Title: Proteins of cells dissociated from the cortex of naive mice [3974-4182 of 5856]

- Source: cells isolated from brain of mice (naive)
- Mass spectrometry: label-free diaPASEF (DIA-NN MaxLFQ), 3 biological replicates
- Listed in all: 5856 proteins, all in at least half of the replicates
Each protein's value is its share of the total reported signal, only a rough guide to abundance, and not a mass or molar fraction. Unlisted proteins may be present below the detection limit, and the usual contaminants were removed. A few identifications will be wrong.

- Mrpl28 (Large ribosomal subunit protein bL28m): 23 ppm
- Ccdc85a (Coiled-coil domain-containing protein 85A): 23 ppm
- Sec63 (Translocation protein SEC63 homolog): 23 ppm
- Znf365 (Protein ZNF365): 23 ppm
- Zer1 (Protein zer-1 homolog): 23 ppm
- Puf60 (Poly(U)-binding-splicing factor PUF60): 23 ppm
- Rit2 (GTP-binding protein Rit2): 23 ppm
- 2310061I04Rik (RIKEN cDNA 2310061I04 gene): 23 ppm
- Hdhd5 (Haloacid dehalogenase-like hydrolase domain-containing 5): 23 ppm
- Phkg1 (Phosphorylase b kinase gamma catalytic chain, skeletal muscle/heart isoform): 23 ppm
- Tlcd4 (TLC domain-containing protein 4): 23 ppm
- Usp8 (Ubiquitin carboxyl-terminal hydrolase 8): 23 ppm
- Dock4 (Dedicator of cytokinesis protein 4): 23 ppm
- Dyrk1a (Dual specificity tyrosine-phosphorylation-regulated kinase 1A): 23 ppm
- Mrpl15 (Large ribosomal subunit protein uL15m): 23 ppm
- Tmf1 (TATA element modulatory factor): 23 ppm
- Cox20 (Cytochrome c oxidase assembly protein COX20, mitochondrial): 23 ppm
- Gcc1 (GRIP and coiled-coil domain-containing protein 1): 23 ppm
- Srpk2 (SRSF protein kinase 2): 23 ppm
- Bpgm (Bisphosphoglycerate mutase): 23 ppm
- Kcnip2 (A-type potassium channel modulatory protein KCNIP2): 23 ppm
- Pfas (Phosphoribosylformylglycinamidine synthase): 23 ppm
- Rabgap1l (Rab GTPase-activating protein 1-like): 23 ppm
- B4gat1 (Beta-1,4-glucuronyltransferase 1): 23 ppm
- Lama1 (Laminin subunit alpha-1): 23 ppm
- Gramd1b (Protein Aster-B): 23 ppm
- Mettl26 (Methyltransferase-like 26): 23 ppm
- Selenoo (Protein adenylyltransferase SelO, mitochondrial): 23 ppm
- Jup (Junction plakoglobin): 23 ppm
- Rnf123 (E3 ubiquitin-protein ligase RNF123): 23 ppm
- Ophn1 (Oligophrenin-1): 23 ppm
- Cul4b (Cullin-4B): 23 ppm
- Prrc1 (Protein PRRC1): 23 ppm
- Trappc2 (Trafficking protein particle complex subunit 2): 23 ppm
- Ddx3y/Ddx3x (ATP-dependent RNA helicase DDX3Y): 23 ppm
- Aarsd1 (Alanyl-tRNA editing protein Aarsd1): 23 ppm
- Vldlr (Very low-density lipoprotein receptor): 23 ppm
- Mlycd (Malonyl-CoA decarboxylase, mitochondrial): 23 ppm
- Steap3 (Metalloreductase STEAP3): 23 ppm
- Agap1 (Arf-GAP with GTPase, ANK repeat and PH domain-containing protein 1): 23 ppm
- Kcna6 (Potassium voltage-gated channel subfamily A member 6): 23 ppm
- Acvr1b (Activin receptor type-1B): 23 ppm
- Abcf3 (ATP-binding cassette sub-family F member 3): 23 ppm
- Abcc9 (ATP-binding cassette sub-family C member 9): 23 ppm
- Htatip2 (Protein HTATIP2): 23 ppm
- Iqgap1 (Ras GTPase-activating-like protein IQGAP1): 23 ppm
- Insr (Insulin receptor): 23 ppm
- Cntnap5b/Cntnap5a (Contactin-associated protein like 5-2): 23 ppm
- Dnlz (DNL-type zinc finger protein): 23 ppm
- Ptcd2 (Pentatricopeptide repeat-containing protein 2, mitochondrial): 23 ppm, detected in 2 of 3
- Trappc2l (Trafficking protein particle complex subunit 2-like protein): 23 ppm
- Hdac6 (Protein deacetylase HDAC6): 23 ppm
- Tiam2 (Rho guanine nucleotide exchange factor TIAM2): 23 ppm
- Robo1 (Roundabout homolog 1): 23 ppm
- Nipal3 (NIPA-like protein 3): 23 ppm
- Lamb2 (Laminin subunit beta-2): 23 ppm
- Nid2 (Nidogen-2): 23 ppm
- Rbbp7 (Histone-binding protein RBBP7): 23 ppm
- Rbmxl1 (RNA binding motif protein, X-linked-like-1): 23 ppm
- Mrs2 (Magnesium transporter MRS2 homolog, mitochondrial): 23 ppm
- Micos10 (MICOS complex subunit Mic10): 23 ppm
- Carhsp1 (Calcium-regulated heat stable protein 1): 23 ppm
- Lemd3 (Inner nuclear membrane protein Man1): 23 ppm
- Ctbp2 (C-terminal-binding protein 2): 23 ppm
- Ccm2 (Cerebral cavernous malformations protein 2 homolog): 23 ppm
- Selenop (Selenoprotein P): 23 ppm
- Fubp1 (Far upstream element-binding protein 1): 23 ppm
- Adss1 (Adenylosuccinate synthetase isozyme 1): 23 ppm
- Gabarapl1 (Gamma-aminobutyric acid receptor-associated protein-like 1): 23 ppm
- Inpp5j (Phosphatidylinositol 4,5-bisphosphate 5-phosphatase A): 23 ppm
- Dnal1 (Dynein axonemal light chain 1): 23 ppm
- Frmd4a (FERM domain-containing protein 4A): 23 ppm
- Smc3 (Structural maintenance of chromosomes protein 3): 23 ppm
- Otud7b (OTU domain-containing protein 7B): 23 ppm
- Aaas (Aladin): 23 ppm
- Ttc19 (Tetratricopeptide repeat protein 19, mitochondrial): 22 ppm
- Pik3c3 (Phosphatidylinositol 3-kinase catalytic subunit type 3): 22 ppm
- Cdk16 (Cyclin-dependent kinase 16): 22 ppm
- Cnnm2 (Metal transporter CNNM2): 22 ppm
- Cox7a2l (Cytochrome c oxidase subunit 7A2-like, mitochondrial): 22 ppm
- Celf4 (CUGBP Elav-like family member 4): 22 ppm
- Irf2bpl (Probable E3 ubiquitin-protein ligase IRF2BPL): 22 ppm
- Gcat (2-amino-3-ketobutyrate coenzyme A ligase, mitochondrial): 22 ppm
- Myl9 (Myosin regulatory light polypeptide 9): 22 ppm
- Iqsec3 (IQ motif and SEC7 domain-containing protein 3): 22 ppm
- Carm1 (Histone-arginine methyltransferase CARM1): 22 ppm
- Nup54 (Nuclear pore complex protein Nup54): 22 ppm
- Washc2 (WASH complex subunit 2): 22 ppm
- Lamc1 (Laminin subunit gamma-1): 22 ppm
- Slc6a9 (Sodium- and chloride-dependent glycine transporter 1): 22 ppm
- Bzw2 (eIF5-mimic protein 1): 22 ppm
- Gnpda2 (Glucosamine-6-phosphate deaminase 2): 22 ppm
- Znfx1 (NFX1-type zinc finger-containing protein 1): 22 ppm
- Pip4p1 (Type 1 phosphatidylinositol 4,5-bisphosphate 4-phosphatase): 22 ppm
- Pycr2 (Pyrroline-5-carboxylate reductase 2): 22 ppm
- Itch (E3 ubiquitin-protein ligase Itchy): 22 ppm
- Cherp (Calcium homeostasis endoplasmic reticulum protein): 22 ppm
- Nudt21 (Cleavage and polyadenylation specificity factor subunit 5): 22 ppm
- Qrsl1 (Glutamyl-tRNA(Gln) amidotransferase subunit A, mitochondrial): 22 ppm
- Edc3 (Enhancer of mRNA-decapping protein 3): 22 ppm
- Plekha5 (Pleckstrin homology domain-containing, family A member 5): 22 ppm
- Ktn1 (Kinectin): 22 ppm
- Srp72 (Signal recognition particle subunit SRP72): 22 ppm
- Adissp (Adipose-secreted signaling protein): 22 ppm
- U2af2 (Splicing factor U2AF 65 kDa subunit): 22 ppm
- Vkorc1l1 (Vitamin K epoxide reductase complex subunit 1-like protein 1): 22 ppm
- Elavl2/Elavl3/Elavl4 (ELAV-like protein 2): 22 ppm
- Ripor1 (Rho family-interacting cell polarization regulator 1): 22 ppm
- Castor2 (Cytosolic arginine sensor for mTORC1 subunit 2): 22 ppm
- Dact3 (Dapper homolog 3): 22 ppm
- Ift22 (Intraflagellar transport protein 22 homolog): 22 ppm
- Cd38 (ADP-ribosyl cyclase/cyclic ADP-ribose hydrolase 1): 22 ppm
- Mcrip1 (Mapk-regulated corepressor-interacting protein 1): 22 ppm
- Uqcc1 (Ubiquinol-cytochrome c reductase complex assembly factor 1): 22 ppm
- Golga7 (Golgin subfamily A member 7): 22 ppm
- Aplp2 (Amyloid beta precursor like protein 2): 22 ppm
- Tars2 (Threonine--tRNA ligase, mitochondrial): 22 ppm
- Xkr7 (XK-related protein 7): 22 ppm
- Ankrd13d (Ankyrin repeat domain-containing protein 13D): 22 ppm
- Eif5b (Eukaryotic translation initiation factor 5B): 22 ppm
- Ampd3 (AMP deaminase 3): 22 ppm
- Srpra (Signal recognition particle receptor subunit alpha): 22 ppm
- Gstt1 (Glutathione S-transferase theta-1): 22 ppm
- Stim2 (Stromal interaction molecule 2): 22 ppm
- Tusc3 (Dolichyl-diphosphooligosaccharide--protein glycosyltransferase subunit TUSC3): 22 ppm
- Fbxl20 (F-box/LRR-repeat protein 20): 22 ppm
- Meak7 (MTOR-associated protein MEAK7): 22 ppm
- Mrps9 (Small ribosomal subunit protein uS9m): 22 ppm
- Mrpl47 (Large ribosomal subunit protein uL29m): 22 ppm
- Rraga (Ras-related GTP-binding protein A): 22 ppm
- Ptrhd1 (Putative peptidyl-tRNA hydrolase PTRHD1): 22 ppm
- Mrpl50 (Large ribosomal subunit protein mL50): 22 ppm
- Trappc14 (Trafficking protein particle complex subunit 14): 22 ppm
- Marchf5 (E3 ubiquitin-protein ligase MARCHF5): 22 ppm
- Bod1 (Biorientation of chromosomes in cell division protein 1): 22 ppm
- Snrpe (Small nuclear ribonucleoprotein E): 22 ppm
- Usp19 (Ubiquitin carboxyl-terminal hydrolase 19): 22 ppm
- Dnajc3 (DnaJ homolog subfamily C member 3): 22 ppm
- Fmr1 (Fragile X messenger ribonucleoprotein 1): 22 ppm
- Ica1 (Islet cell autoantigen 1): 22 ppm
- Swap70 (Switch-associated protein 70): 22 ppm
- Trappc10 (Trafficking protein particle complex subunit 10): 22 ppm
- Dnajc8 (DnaJ homolog subfamily C member 8): 22 ppm
- Sec16a (Protein transport protein Sec16A): 22 ppm
- Crot (Peroxisomal carnitine O-octanoyltransferase): 22 ppm
- Inf2 (Inverted formin-2): 22 ppm
- Msmo1 (Methylsterol monooxygenase 1): 22 ppm
- Foxred1 (FAD-dependent oxidoreductase domain-containing protein 1): 22 ppm, detected in 2 of 3
- Parvb (Beta-parvin): 22 ppm
- Tpd52l1 (Tumor protein D53): 22 ppm
- Galt (Galactose-1-phosphate uridylyltransferase): 22 ppm
- Tm9sf3 (Transmembrane 9 superfamily member 3): 22 ppm
- Kcnj4 (Inward rectifier potassium channel 4): 22 ppm
- Abcb10 (ATP-binding cassette sub-family B member 10, mitochondrial): 22 ppm
- Elmod1 (ELMO domain-containing protein 1): 22 ppm
- Lsm4 (U6 snRNA-associated Sm-like protein LSm4): 22 ppm, detected in 2 of 3
- Ntaq1 (Protein N-terminal glutamine amidohydrolase): 22 ppm
- Aatk (Serine/threonine-protein kinase LMTK1): 22 ppm
- Serpini1 (Neuroserpin): 22 ppm
- Pcnp (PEST proteolytic signal-containing nuclear protein): 22 ppm
- Birc6 (Dual E2 ubiquitin-conjugating enzyme/E3 ubiquitin-protein ligase BIRC6): 22 ppm
- Smcr8 (Guanine nucleotide exchange protein SMCR8): 22 ppm
- Jph3 (Junctophilin-3): 22 ppm
- Galk2 (N-acetylgalactosamine kinase): 22 ppm
- Memo1 (Protein MEMO1): 22 ppm
- Sf1 (Splicing factor 1): 22 ppm, detected in 2 of 3
- Sorcs3 (VPS10 domain-containing receptor SorCS3): 22 ppm
- Fads2 (Acyl-CoA 6-desaturase): 22 ppm
- Mob1a (MOB kinase activator 1A): 22 ppm
- Sphk2 (Sphingosine kinase 2): 22 ppm
- Tbce (Tubulin-specific chaperone E): 22 ppm
- Slc9a2 (Sodium/hydrogen exchanger 2): 22 ppm
- Elmo2 (Engulfment and cell motility protein 2): 22 ppm
- Parg (Poly(ADP-ribose) glycohydrolase): 22 ppm
- Abhd4 ((Lyso)-N-acylphosphatidylethanolamine lipase): 22 ppm
- Commd7 (COMM domain-containing protein 7): 22 ppm
- Atp2c1 (Calcium-transporting ATPase type 2C member 1): 22 ppm
- Parva (Alpha-parvin): 22 ppm
- Eif6 (Eukaryotic translation initiation factor 6): 21 ppm
- Cdk11b (Cyclin-dependent kinase 11B): 21 ppm, detected in 2 of 3
- Tdrkh (Tudor and KH domain-containing protein): 21 ppm
- Rtn4ip1 (NAD(P)H oxidoreductase RTN4IP1, mitochondrial): 21 ppm
- Sgpl1 (Sphingosine-1-phosphate lyase 1): 21 ppm
- Gns (N-acetylglucosamine-6-sulfatase): 21 ppm
- Tbcc (Tubulin-specific chaperone C): 21 ppm
- Lrfn2 (Leucine-rich repeat and fibronectin type-III domain-containing protein 2): 21 ppm
- Erap1 (Endoplasmic reticulum aminopeptidase 1): 21 ppm, detected in 2 of 3
- Elp4 (Elongator complex protein 4): 21 ppm
- Mfsd4a (Major facilitator superfamily domain-containing protein 4A): 21 ppm
- Fnbp1l (Formin-binding protein 1-like): 21 ppm
- Anxa4 (Annexin A4): 21 ppm
- Ppm1l (Protein phosphatase 1L): 21 ppm
- Gucy1a1 (Guanylate cyclase soluble subunit alpha-1): 21 ppm
- Mtus2 (Microtubule-associated tumor suppressor candidate 2 homolog): 21 ppm
- Cntnap5a (Contactin-associated protein like 5-1): 21 ppm
- Serinc3 (Serine incorporator 3): 21 ppm
- Sidt1 (SID1 transmembrane family member 1): 21 ppm
- Afg1l (AFG1-like ATPase): 21 ppm
- Pcmtd1 (Protein-L-isoaspartate O-methyltransferase domain-containing protein 1): 21 ppm
- Ubtf (Nucleolar transcription factor 1): 21 ppm
- Rrbp1 (Ribosome-binding protein 1): 21 ppm
- Brox (BRO1 domain-containing protein BROX): 21 ppm
- B4galnt1 (Beta-1,4 N-acetylgalactosaminyltransferase 1): 21 ppm, detected in 2 of 3
- Nrbp2 (Nuclear receptor-binding protein 2): 21 ppm
- Plcb3 (1-phosphatidylinositol 4,5-bisphosphate phosphodiesterase beta-3): 21 ppm
- Hcfc1 (Host cell factor 1): 21 ppm
- Ddx23 (RNA helicase): 21 ppm
- Mycbp2 (E3 ubiquitin-protein ligase MYCBP2): 21 ppm
- Washc4 (WASH complex subunit 4): 21 ppm